Metabolites identified in pooled tissues of the prickly pear cactus Opuntia dillenii

Opuntia dillenii is a prickly pear cactus whose tissues are used as food and in folk medicine. Extracts from several of its tissues were combined and analysed by liquid chromatography with tandem mass spectrometry. Compounds were named by matching their fragment spectra against reference libraries, which gives a short, qualitative list rather than a full inventory.

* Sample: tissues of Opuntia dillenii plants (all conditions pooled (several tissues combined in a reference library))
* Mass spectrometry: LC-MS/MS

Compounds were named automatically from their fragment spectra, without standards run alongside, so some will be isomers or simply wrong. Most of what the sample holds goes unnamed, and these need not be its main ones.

* 3-O-Methylquercetin
* 5'-Methylthioadenosine
* Choline
* Hypaphorine
* N6-Threonylcarbamoyladenosine
* Pantothenic acid
* Pectolinarigenin
* Phe-Phe
* Phosphocholine
* Riboflavin
* Sinapic acid

The list mixes general plant metabolism with specialised phenolics. Choline and phosphocholine belong to phospholipid metabolism, riboflavin and pantothenic acid are vitamins, and 5'-methylthioadenosine is a by-product of polyamine and ethylene synthesis. Sinapic acid, 3-O-methylquercetin and pectolinarigenin are phenylpropanoid and flavonoid products, though spectral matching cannot always tell methylated flavonoid isomers apart.